**Rattus norvegicus Striatin interacting protein 2 (Strip2) [A0A0G2JT26]**

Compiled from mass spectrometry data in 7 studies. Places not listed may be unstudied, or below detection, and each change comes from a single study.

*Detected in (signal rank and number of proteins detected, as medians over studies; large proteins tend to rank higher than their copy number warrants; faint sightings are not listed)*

cerebellum molecular layer: #1700 of 5100 (1 study)
cerebellar white matter: #2200 of 4900 (1 study)
nucleus accumbens: #2600 of 5900 (2 studies, 2300 to 3000)
hippocampus: #3500 of 6400 (4 studies, 2400 to 5400)
heart: #4500 of 6700 (1 study)

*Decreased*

hippocampus of 8.5-month-old male rats | NHE6 knockout vs wild type | 1.7-fold (n=7)